**Homo sapiens MRPL24 – Large ribosomal subunit protein uL24m (entries 1 to 244 of 733)**

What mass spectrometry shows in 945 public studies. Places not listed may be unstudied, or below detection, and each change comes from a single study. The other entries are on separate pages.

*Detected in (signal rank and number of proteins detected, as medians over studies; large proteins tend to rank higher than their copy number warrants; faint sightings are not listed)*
• 2-cell embryo	rank 410 of 6100 (1 study)
• germinal vesicle oocytes	rank 780 of 6000 (1 study)
• OV231 cells	rank 890 of 7200 (1 study)
• cultured adipocytes	rank 900 of 6000 (1 study)
• valve interstitial cells	rank 1000 of 7600 (1 study)
• OVCAR-3 cells	rank 1200 of 7300 (3 studies, 1100 to 2700)
• MAST109 cells	rank 1300 of 8700 (1 study)
• glioblastoma primary cells	rank 780 of 3200 (1 study)
• pancreatic cancer cells	rank 1100 of 6300 (3 studies, 900 to 1400)
• KCNR cells	rank 1300 of 8700 (1 study)
• PEO1 cells	rank 1100 of 6300 (1 study)
• Mast97 cells	rank 1300 of 8700 (1 study)
• prostate cancer cells	rank 1300 of 8400 (2 studies, 1100 to 1500)
• NCI-H929 cells	rank 1400 of 8500 (1 study)
• HEK293A cells	rank 1000 of 4400 (1 study)
• Hep3B2.1-7 cells	rank 1300 of 6600 (1 study)
• differentiated neural progenitor cells	rank 1200 of 5900 (1 study)
• epithelial cells	rank 860 of 2900 (1 study)
• OVSAHO cells	rank 1200 of 5000 (1 study)
• prostate cancer organoids	rank 1400 of 7100 (1 study)
• RH36 cells	rank 1100 of 4300 (1 study)
• EA.hy926 cells	rank 1500 of 7900 (2 studies, 1500 to 1600)
• IMR-90 cells	rank 1500 of 7500 (1 study)
• KM12C cells	rank 1400 of 6800 (1 study)
• 1321N1 cells	rank 1800 of 11000 (1 study)
• Flp-In T-REx 293 cells	rank 1600 of 8300 (1 study)
• KURAMOCHI cells	rank 1300 of 5100 (1 study)
• BLM cells	rank 1600 of 7700 (1 study)
• LS180 cells	rank 1900 of 11000 (1 study)
• NB1 cells	rank 1600 of 8300 (2 studies, 1600 to 1700)
• bone marrow mesenchymal stem cells	rank 1300 of 5500 (2 studies, 1000 to 1700)
• H441 cells	rank 1600 of 7600 (3 studies, 1200 to 1800)
• SK-MEL-2 cells	rank 1500 of 6600 (1 study)
• MFM223 and MDA-MB-231 cells	rank 1500 of 6900 (1 study)
• VL-17A cells	rank 1400 of 6100 (1 study)
• mobilized peripheral blood CD34+ cells	rank 1700 of 8300 (1 study)
• HEK293 Flp-In cells	rank 1700 of 8400 (1 study)
• HT-29 cells	rank 1600 of 7100 (6 studies, 530 to 2100)
• colon goblet cells	rank 1600 of 6800 (1 study)
• HSMM-C3 cells	rank 1200 of 4100 (1 study)
• RD cells	rank 1700 of 7700 (2 studies, 1400 to 2000)
• ES-2 cells	rank 1300 of 4800 (1 study)
• cardiac organoids	rank 1400 of 5200 (2 studies, 1000 to 1700)
• HD-MB03 cells	rank 1300 of 4300 (2 studies, 1100 to 1400)
• transplanted colon organoids	rank 1300 of 4700 (1 study)
• osteosarcoma cells	rank 1600 of 7100 (1 study)
• prostate tumor orthograft (Homo sapiens with Mus musculus)	rank 1000 of 3000 (1 study)
• pancreatic neuroendocrine neoplasm	rank 1600 of 7000 (1 study)
• blastocyst	rank 1500 of 5800 (1 study)
• iPSC-derived endothelial cells	rank 1600 of 6700 (1 study)
• iPSC-derived astrocytes	rank 1600 of 6800 (4 studies, 1400 to 3200)
• LNCaP AI cells	rank 1600 of 6700 (1 study)
• JHOC-5 cells	rank 1600 of 6900 (2 studies, 1200 to 2100)
• A2780 cells	rank 1700 of 7300 (3 studies, 1400 to 1700)
• LNCaP cells	rank 1400 of 5000 (8 studies, middle half 1300 to 1700)
• KM12 cells	rank 1500 of 5500 (2 studies, 1300 to 1600)
• giant cell tumor of bone cells	rank 1700 of 7000 (1 study)
• bladder cancer cell lines	rank 1400 of 4900 (1 study)
• SNU-C5 cells (Homo sapiens with Escherichia coli)	rank 1900 of 9100 (1 study)
• Huh7 cells (Homo sapiens with SARS coronavirus)	rank 1600 of 6500 (1 study)
• SK-MEL-147 cells	rank 1800 of 8000 (1 study)
• H1299 cells	rank 1800 of 7300 (3 studies, 1300 to 2300)
• MCF10A cells	rank 1600 of 6300 (7 studies, 790 to 2900)
• KMS-34 cells	rank 1400 of 4700 (1 study)
• low-grade serous ovarian carcinoma cell lines	rank 1500 of 5500 (1 study)
• NCI-H23 cells	rank 1600 of 6100 (2 studies, 1100 to 2100)
• A549 cells (Homo sapiens with Severe acute respiratory syndrome coronavirus 2)	rank 1600 of 6000 (2 studies, 1400 to 1900)
• Huh1 cells	rank 1600 of 5900 (2 studies, 1000 to 2100)
• Calu-3 cells	rank 1800 of 7400 (2 studies, 1600 to 2000)
• MD55A3 cells	rank 1800 of 7700 (1 study)
• SK-N-BE(2)-C cells	rank 1400 of 4700 (1 study)
• HMy2.C1R cells	rank 1800 of 7700 (1 study)
• iPSC-derived cardiomyocytes	rank 1400 of 4600 (8 studies, middle half 1400 to 1800)
• H460 cells	rank 1500 of 4800 (2 studies, 1100 to 1800)
• SK-HEP-1 cells	rank 1300 of 3600 (1 study)
• 22Rv1 cells	rank 1500 of 5100 (8 studies, middle half 1100 to 2500)
• kidney cortex	rank 1700 of 6200 (1 study)
• leukemic stem/progenitor cells	rank 1900 of 7800 (1 study)
• induced hepatocytes	rank 1600 of 5900 (1 study)
• H4 cells	rank 1500 of 5100 (1 study)
• 1BR3-hTERT cells	rank 1900 of 7400 (1 study)
• A549 cells (Homo sapiens with Influenza A virus)	rank 1800 of 7100 (4 studies, 1600 to 2200)
• NCI-H660 cells	rank 2100 of 9500 (1 study)
• SNU-C5 cells	rank 1900 of 8000 (1 study)
• IGROV1 cells	rank 1600 of 5200 (1 study)
• proximal tubular epithelial cells	rank 1800 of 6400 (1 study)
• PSN1 cells	rank 2100 of 8900 (1 study)
• LUHMES cells	rank 1500 of 4700 (2 studies, 1400 to 1600)
• EBC-1 cells	rank 1900 of 7100 (1 study)
• osteoblasts	rank 1900 of 7100 (1 study)
• SW1463 cells	rank 2100 of 8600 (1 study)
• Flp-In 293 cells	rank 2000 of 7700 (1 study)
• HepG2 cells	rank 1800 of 6400 (18 studies, middle half 1300 to 2100)
• occipital artery	rank 1500 of 4200 (1 study)
• CuFi-5 cells	rank 1400 of 3700 (1 study)
• A673 cells	rank 1700 of 5900 (2 studies, 1400 to 2100)
• choroid plexus organoids	rank 1800 of 6300 (1 study)
• NIH:OVCAR-3 cells	rank 1600 of 4900 (1 study)
• BE(2)-C cells	rank 1700 of 5400 (2 studies, 1100 to 2300)
• NCI-H1975 cells	rank 1700 of 5500 (2 studies, 1600 to 1800)
• THP-1 macrophages (Homo sapiens with Vaccinia virus)	rank 2000 of 7200 (1 study)
• JJN-3 cells	rank 2100 of 8400 (1 study)
• cancer cell lines	rank 1900 of 6900 (2 studies, 1600 to 2300)
• OV81.2 cells	rank 2000 of 7200 (1 study)
• A549 cells (Homo sapiens with Influenza B virus)	rank 1700 of 5300 (1 study)
• KM12SM cells	rank 1900 of 6700 (1 study)
• NCI-H292 cells	rank 1000 of 2000 (1 study)
• U-87 MG cells	rank 2100 of 7900 (2 studies, 1200 to 3000)
• A549-hACE2 cells	rank 1900 of 6700 (1 study)
• HL-60 cells	rank 1700 of 5500 (4 studies, 1200 to 3000)
• N/TERT-1 keratinocytes	rank 1900 of 6900 (1 study)
• SK-MEL-28 cells	rank 2400 of 11000 (1 study)
• MM.1S cells	rank 1800 of 5600 (8 studies, middle half 1400 to 2000)
• BT12 cells	rank 1100 of 2400 (1 study)
• QBI-293 cells	rank 2000 of 7000 (1 study)
• VCaP cells	rank 1900 of 6300 (2 studies, 1800 to 2000)
• embryonic stem cells	rank 2000 of 7100 (6 studies, 1500 to 3000)
• neuroblastoma cells	rank 1500 of 3800 (1 study)
• astrocytes (Homo sapiens with Human immunodeficiency virus 1 with Severe acute respiratory syndrome coronavirus 2)	rank 1800 of 5600 (1 study)
• HaCaT cells	rank 1800 of 5800 (5 studies, 620 to 3600)
• Panc-1 cells	rank 1900 of 6600 (5 studies, 1600 to 2100)
• C3A cells	rank 1400 of 3400 (1 study)
• CD4+ T cells	rank 2100 of 7700 (2 studies, 1400 to 2800)
• pericytes	rank 1900 of 6500 (1 study)
• skin tumor	rank 1900 of 6500 (1 study)
• astrocytes	rank 1800 of 5600 (1 study)
• bile duct	rank 1600 of 4600 (1 study)
• SH-SY5Y cells	rank 2100 of 7500 (13 studies, middle half 1900 to 2400)
• HEK293 cells	rank 2000 of 6500 (40 studies, middle half 1500 to 2300)
• coronary artery endothelial cells	rank 1700 of 4800 (1 study)
• lung adenocarcinoma cells	rank 2100 of 7100 (2 studies, 720 to 3400)
• SaOS-2 cells	rank 1800 of 5400 (2 studies, 1100 to 2500)
• neural stem cells	rank 2200 of 8400 (2 studies, 2000 to 2400)
• A549-hACE2 cells (Homo sapiens with Severe acute respiratory syndrome coronavirus 2)	rank 2000 of 6700 (1 study)
• Huh7 cells	rank 2100 of 7400 (9 studies, middle half 1700 to 2500)
• BT-20 cells	rank 1900 of 6000 (2 studies, 1700 to 2100)
• TEX cells	rank 2000 of 6800 (1 study)
• limbal epithelial stem cells	rank 1600 of 4100 (1 study)
• OMM2.3 cells	rank 1400 of 3300 (1 study)
• oocytes	rank 1100 of 1900 (1 study)
• neural progenitor cells	rank 2100 of 7300 (3 studies, 1600 to 2400)
• luminal progenitor cells	rank 1900 of 5800 (1 study)
• B-ALL cells	rank 1100 of 1800 (1 study)
• H1792 cells	rank 1300 of 2900 (1 study)
• LP-1 cells	rank 2300 of 8100 (1 study)
• A431 cells	rank 2200 of 7900 (3 studies, 2100 to 2500)
• HUVEC	rank 2000 of 6500 (5 studies, 1400 to 3300)
• cholangiocytes	rank 2200 of 7500 (1 study)
• patient-derived tumoroids	rank 2100 of 6600 (1 study)
• cardiac fibroblasts	rank 1600 of 3900 (1 study)
• T24 cells	rank 2200 of 7700 (2 studies, 2200 to 2300)
• HSC-6 cells	rank 1400 of 3200 (1 study)
• SNU-423 cells	rank 2100 of 6600 (1 study)
• AGS cells	rank 1800 of 5300 (3 studies, 1500 to 1900)
• astrocytes (Homo sapiens with Severe acute respiratory syndrome coronavirus 2)	rank 1900 of 5600 (1 study)
• RPMI-8226 cells	rank 2000 of 6200 (2 studies, 1900 to 2200)
• DKFZ-BT40 cells	rank 1900 of 5600 (1 study)
• Calu-3 cells (Homo sapiens with Severe acute respiratory syndrome coronavirus 2)	rank 2200 of 7400 (4 studies, 1700 to 2400)
• T-REx-293 cells	rank 2200 of 7100 (2 studies, 2100 to 2200)
• KYSE-270 cells	rank 2400 of 8300 (1 study)
• skin-derived mast cells	rank 1700 of 4100 (1 study)
• SK-N-BE(2) cells	rank 2100 of 6600 (2 studies, 1900 to 2300)
• left ventricle myocardium	rank 1400 of 2800 (1 study)
• induced neurons	rank 2300 of 7600 (3 studies, 1700 to 3500)
• MOLM-13 cells	rank 2000 of 5800 (3 studies, 1300 to 3300)
• HCT116 cells	rank 2000 of 5800 (27 studies, middle half 1700 to 2400)
• heart left ventricle	rank 2000 of 5500 (3 studies, 1200 to 2600)
• foreskin fibroblasts	rank 2200 of 7200 (1 study)
• mesenchymal stem cells	rank 2200 of 6800 (3 studies, 1900 to 4800)
• MIA PaCa-2 cells	rank 2100 of 6100 (9 studies, middle half 1800 to 2400)
• colon organoids	rank 1900 of 5400 (2 studies, 1600 to 2300)
• induced pluripotent stem cells	rank 2300 of 7700 (14 studies, middle half 1700 to 2500)
• A549 cells	rank 2100 of 6500 (22 studies, middle half 1800 to 2400)
• pancreatic cancer cell lines	rank 1600 of 3500 (1 study)
• SEM cells	rank 2400 of 8100 (1 study)
• cancer-associated fibroblasts	rank 2200 of 6700 (2 studies, 1500 to 2900)
• iPSC-derived cardiomyocyte differentiation culture	rank 1800 of 4400 (1 study)
• MCF-7 cells	rank 2200 of 6400 (21 studies, middle half 1600 to 2500)
• lymphoma cell lines	rank 2600 of 9100 (1 study)
• soleus muscle	rank 1800 of 4700 (2 studies, 1800 to 1900)
• SU.86.86 cells	rank 2400 of 7900 (1 study)
• BT-474 cells	rank 2100 of 5800 (4 studies, 1600 to 3000)
• Merkel cell carcinoma xenograft tumor (Homo sapiens with Mus musculus)	rank 2800 of 11000 (1 study)
• vertebra bone marrow	rank 2000 of 5400 (1 study)
• NCI-H838 cells	rank 1500 of 3100 (1 study)
• umbilical vein endothelial cells	rank 2100 of 5600 (4 studies, 1000 to 3400)
• fibroblasts (Homo sapiens with Murine respirovirus)	rank 2300 of 7300 (1 study)
• myocardium	rank 1500 of 2800 (1 study)
• Caco-2 cells	rank 2100 of 5700 (4 studies, 1600 to 3000)
• Ramos cells	rank 2000 of 5500 (4 studies, 1200 to 2500)
• LS174T cells	rank 1900 of 4700 (2 studies, 1800 to 2000)
• glioma stem cells	rank 2300 of 7000 (3 studies, 1900 to 2900)
• iPSC-derived macrophages	rank 2300 of 7200 (2 studies, 2200 to 2500)
• iPSC-derived neurons	rank 2300 of 6800 (6 studies, 1300 to 3100)
• TT cells	rank 2500 of 8100 (1 study)
• Huh7 cells (Homo sapiens with MERS coronavirus)	rank 2300 of 6900 (1 study)
• liver metastasis	rank 2300 of 7000 (1 study)
• gastric cancer cell lines	rank 2400 of 7500 (1 study)
• SW480 cells	rank 2300 of 6900 (7 studies, 1700 to 3100)
• monocyte-derived macrophages	rank 2100 of 5800 (5 studies, 1200 to 3400)
• HEK293T cells	rank 2100 of 5800 (33 studies, middle half 1800 to 2400)
• HMC3 cells	rank 2500 of 8100 (2 studies, 1900 to 3100)
• SK-N-BE(2) cells (Homo sapiens with Human alphaherpesvirus 3)	rank 2100 of 5600 (1 study)
• fibroblasts	rank 2300 of 6800 (5 studies, 1500 to 3000)
• embryoid bodies	rank 2400 of 7200 (1 study)
• dermal microvascular endothelial cells	rank 2300 of 6700 (2 studies)
• K029A cells	rank 2300 of 6600 (1 study)
• ChiPS4 cells	rank 1800 of 3900 (1 study)
• SW620 cells	rank 2300 of 6700 (4 studies, 1800 to 2400)
• CaOV3 cells	rank 2000 of 5000 (1 study)
• AML blasts	rank 2200 of 5800 (2 studies, 1500 to 2800)
• rectal cancer	rank 1800 of 4000 (1 study)
• RPE1 cells	rank 1900 of 4600 (3 studies, 1800 to 2100)
• K562 cells	rank 2200 of 6200 (19 studies, middle half 2000 to 2900)
• Ewing sarcoma cells	rank 2500 of 7300 (1 study)
• SK-N-SH cells	rank 1600 of 3300 (1 study)
• DKFZ-BT66 cells	rank 2200 of 5700 (1 study)
• esophagus	rank 2200 of 5800 (3 studies, 840 to 2600)
• pericytes (Homo sapiens with Severe acute respiratory syndrome coronavirus 2)	rank 2300 of 6500 (1 study)
• HCC1937 cells	rank 1800 of 4100 (1 study)
• Hs 578T cells	rank 2200 of 5600 (2 studies, 1900 to 2400)
• HT-1080 cells	rank 2100 of 5000 (5 studies, 1400 to 2400)
• skeletal muscle	rank 2000 of 4700 (3 studies, 1900 to 2900)
• heart	rank 1700 of 3500 (2 studies, 1500 to 1900)
• HAP1 cells	rank 2400 of 7100 (11 studies, middle half 1700 to 2700)
• OPM-2 cells	rank 2600 of 8100 (1 study)
• iPSC-derived cardiac cells	rank 2400 of 6800 (1 study)
• WM239A cells	rank 2500 of 7200 (1 study)
• myotubes	rank 1800 of 3700 (2 studies, 1700 to 1900)
• temporal artery	rank 1900 of 4200 (1 study)
• 1411H cells	rank 1300 of 2100 (1 study)
• AMO-1 cells	rank 1800 of 3900 (2 studies, 920 to 2800)
• A549 cells (Homo sapiens with Simian adenovirus Y25 with Severe acute respiratory syndrome coronavirus 2)	rank 2400 of 6400 (1 study)
• SCC-25 cells	rank 1700 of 3300 (1 study)
• MO3.13 cells	rank 1700 of 3200 (1 study)
• PC-3 and PC-3M cells	rank 1500 of 2600 (1 study)
• A375R cells	rank 2200 of 5600 (1 study)
• OECM-1 cells	rank 2400 of 6700 (1 study)
• SK-OV-3 cells	rank 2000 of 4400 (4 studies, 1600 to 2200)
• hTERT RPE-1 cells	rank 2600 of 7800 (2 studies, 2300 to 3000)
• aortic smooth muscle cells	rank 2200 of 5300 (1 study)
• acute myeloid leukemia cells	rank 2000 of 4300 (1 study)
• aortic endothelial cells	rank 2800 of 8600 (1 study)
• A549 cells (Homo sapiens with Human adenovirus C serotype 5)	rank 2200 of 5600 (1 study)